== Homo sapiens KRT5 – Keratin, type II cytoskeletal 5 ==

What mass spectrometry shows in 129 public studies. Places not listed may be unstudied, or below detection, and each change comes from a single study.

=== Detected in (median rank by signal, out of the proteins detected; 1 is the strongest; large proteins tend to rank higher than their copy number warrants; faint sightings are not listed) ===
  N/TERT-1 keratinocytes	no. 1 of 6900 (1 study)
  SCC13 cells	no. 1 of 4400 (1 study)
  HGEK-16 gingival keratinocytes (Homo sapiens with Aggregatibacter aphrophilus with Aggregatibacter actinomycetemcomitans)	no. 1 of 3300 (1 study)
  HGEK-16 gingival keratinocytes (Homo sapiens with Aggregatibacter actinomycetemcomitans)	no. 1 of 3300 (1 study)
  HGEK-16 gingival keratinocytes (Homo sapiens with Aggregatibacter aphrophilus)	no. 1 of 3300 (1 study)
  HGEK-16 gingival keratinocytes	no. 1 of 3100 (1 study)
  N/TERT keratinocytes	no. 3 of 4700 (1 study)
  OKF6/TERT1 cells	no. 3 of 4100 (1 study)
  oral squamous cell carcinoma tissue	no. 2 of 1700 (1 study)
  esophageal epithelium	no. 3 of 2500 (1 study)
  epidermis of skin equivalent	no. 4 of 3700 (1 study)
  gingiva	no. 3 of 1400 (1 study)
  organotypic epidermis	no. 7 of 6700 (1 study)
  oral squamous cell carcinoma	no. 6 of 4600 (1 study)
  epidermal keratinocytes	no. 5 of 2900 (3 studies, 1 to 20)
  esophagus	no. 5 of 2800 (6 studies, 2 to 11)
  skin dermal-epidermal junction	no. 3 of 920 (1 study)
  epidermis	no. 4 of 1400 (6 studies, 2 to 15)
  SCC-25 cells	no. 6 of 3300 (1 study)
  head and neck squamous cell carcinoma tumor	no. 11 of 9200 (1 study)
  HaCaT cells	no. 6 of 2000 (8 studies, middle half 3 to 18)
  skin organoid epidermis	no. 12 of 7100 (1 study)
  melanoma	no. 12 of 6100 (2 studies, 11 to 12)
  skin tumor	no. 12 of 3500 (2 studies, 6 to 17)
  skin	no. 8 of 1300 (14 studies, middle half 7 to 20)
  gingival crevicular fluid (Homo sapiens with microbial community)	no. 18 of 2500 (1 study)
  inner foreskin	no. 9 of 580 (1 study)
  stratum corneum	no. 16 of 1800 (2 studies, 8 to 24)
  ocular surface	no. 15 of 1600 (1 study)
  outer foreskin	no. 10 of 600 (1 study)
  HSC-6 cells	no. 31 of 3200 (1 study)
  cervix	no. 12 of 460 (1 study)
  saliva (microbial community with Homo sapiens)	no. 23 of 1200 (2 studies, 10 to 36)
  dental plaque (microbial community with Homo sapiens)	no. 37 of 2500 (1 study)
  dermis	no. 38 of 2300 (3 studies, 21 to 43)
  keratinocytes	no. 52 of 4100 (6 studies, 1 to 340)
  buccal epithelial cells	no. 20 of 440 (1 study)
  fingerprint skin	no. 8 of 57 (1 study)
  sweat	no. 32 of 920 (2 studies, 31 to 34)
  skin epidermis	no. 17 of 240 (1 study)
  tonsil	no. 74 of 3600 (2 studies, 38 to 110)
  ovary	no. 65 of 2300 (1 study)
  vagina (microbial community with Homo sapiens)	no. 46 of 520 (1 study)
  gingival epithelial cells	no. 73 of 1100 (1 study)
  saliva	no. 65 of 530 (14 studies, middle half 24 to 120)
  thyroid	no. 130 of 2200 (1 study)
  appendix	no. 130 of 2000 (1 study)
  sputum	no. 130 of 1800 (3 studies, 22 to 200)
  anus	no. 160 of 2600 (1 study)
  endometrium	no. 200 of 4000 (1 study)
  adrenal gland	no. 200 of 3600 (1 study)
  wound fluid	no. 99 of 750 (1 study)
  occipital cortex	no. 250 of 3800 (1 study)
  hair shaft	no. 84 of 440 (3 studies, 65 to 130)
  seminal vesicle	no. 180 of 1800 (1 study)
  tumor interstitial fluid	no. 210 of 2200 (1 study)
  placenta	no. 240 of 2500 (1 study)
  parietal cortex	no. 290 of 3700 (1 study)
  upper respiratory tract swabs (Homo sapiens with Severe acute respiratory syndrome coronavirus 2)	no. 170 of 1200 (1 study)
  A431/CCKBR cells	no. 310 of 3500 (1 study)
  temporal lobe	no. 330 of 3800 (1 study)
  medulla oblongata	no. 370 of 2900 (1 study)
  A431 cells	no. 640 of 4400 (3 studies, 260 to 850)
  SCaBER cells	no. 890 of 5400 (1 study)
  SiHa cells	no. 490 of 1400 (1 study)
  lung tumor	no. 1100 of 4100 (2 studies, 620 to 1500)
  municipal wastewater influent (microbial community with Homo sapiens)	no. 1600 of 9000 (1 study)
  dermal interstitial fluid	no. 640 of 1300 (1 study)
  teratoma	no. 1100 of 3400 (1 study)
  dermal fibroblasts	no. 1700 of 2900 (3 studies, 1400 to 2900)

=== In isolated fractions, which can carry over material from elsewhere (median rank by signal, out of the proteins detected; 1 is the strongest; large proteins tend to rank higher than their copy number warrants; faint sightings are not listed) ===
  skin, amyloid fibril extract	no. 5 of 1900 (1 study)
  keratinocytes, integrin adhesion complexes	no. 10 of 1500 (1 study)
  skin, soluble ECM extract	no. 7 of 700 (1 study)
  HaCaT cells, culture medium	no. 13 of 1300 (1 study)
  salivary pellicle, 3-min pellicle	no. 9 of 350 (1 study)
  salivary pellicle, pellicle	no. 13 of 450 (1 study)
  N/TERT keratinocytes, cell surface	no. 36 of 2800 (1 study)
  N/TERT keratinocytes, culture medium	no. 40 of 740 (1 study)
  wound fluid, peptide fraction (<30 kDa filtrate)	no. 50 of 840 (1 study)
  DOK cells, migrasomes	no. 120 of 2300 (1 study)
  keratinocytes, culture medium	no. 92 of 1400 (2 studies, 11 to 170)
  dermis, salt-extractable matrix	no. 74 of 640 (1 study)
  HaCaT cells, cell surface	no. 100 of 1100 (1 study)
  saliva, extracellular vesicles	no. 86 of 660 (3 studies, 61 to 110)
  skin, cellular extract	no. 130 of 1500 (1 study)
  wastewater, soluble fraction (Homo sapiens with Sus scrofa with Gallus gallus with Bos taurus with Rattus norvegicus with Mus musculus)	no. 160 of 620 (1 study)

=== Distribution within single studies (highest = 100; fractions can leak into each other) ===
  stratum corneum 100, epidermis 64, dermis 3, subcutis 2

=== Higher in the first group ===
  human A431 epidermoid carcinoma cells; gefitinib (48 h) vs untreated, both with BCL6 siRNA: 1.3-fold (n=3)
  human HaCaT keratinocyte cells transduced with lentiviral shRNA; filaggrin shRNA knockdown vs scrambled shRNA control: 2.9-fold (n=4)
  culture medium of human HaCaT keratinocytes; V8 protease (24 h) vs vehicle control: 1.8-fold (n=5)
  human induced pluripotent stem cells differentiated into keratinocytes in culture; day 17 of differentiation vs day 0: 7-fold (n=5)
  human induced pluripotent stem cells differentiated into keratinocytes in culture; passage 0 vs day 17 of differentiation: 5.7-fold (n=5)
  skin tape strips from adults with moderate-to-severe atopic dermatitis, abrocitinib arm; abrocitinib 4 weeks vs before treatment, lesional skin: 2.2-fold (n=11)

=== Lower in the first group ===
  esophageal biopsies from humans; Barrett's esophagus vs normal esophagus: 41-fold (n=5)
  formalin-fixed paraffin-embedded non-small cell lung cancer tissue; lung adenocarcinoma vs squamous cell carcinoma: 52-fold (n=14)
  culture supernatant of human N/TERT keratinocytes grown on fibronectin; HPV8-E7 wild type vs empty vector: 1.6-fold (n=6)
  skin biopsies of human volunteers and psoriasis patients; psoriatic lesional skin vs healthy skin: 1.5-fold (n=5)
  normal skin tissue adjacent to keloid scars from patients; keloid scar vs adjacent normal skin: 10-fold (n=6)

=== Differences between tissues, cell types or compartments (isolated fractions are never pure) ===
  Homo sapiens; cultured fibroblasts vs cultured keratinocytes: 21-fold lower (n=5)
  Homo sapiens; SCC-25 cells vs HSC-6 cells: 7-fold higher (n=3)

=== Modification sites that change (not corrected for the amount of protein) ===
  S2 phosphorylation (P13647): human HaCaT cells; 10% serum (10 min) vs untreated: 3.3-fold lower (n=4)
  S5 phosphorylation (P13647): human HaCaT cells; 10% serum (10 min) vs untreated: 2-fold lower (n=4)
  S574 phosphorylation (P13647): human HaCaT cells; 10% serum (10 min) vs untreated: 2.5-fold lower (n=4)
  S582 phosphorylation (P13647): human HaCaT cells; 10% serum (10 min) vs untreated: 46-fold higher (n=4)
  S75 phosphorylation (P13647): human HaCaT cells; 10% serum (10 min) vs untreated: 2.3-fold higher (n=4)
  T19 phosphorylation (P13647): human HaCaT cells; 10% serum (10 min) vs untreated: 19-fold lower (n=4)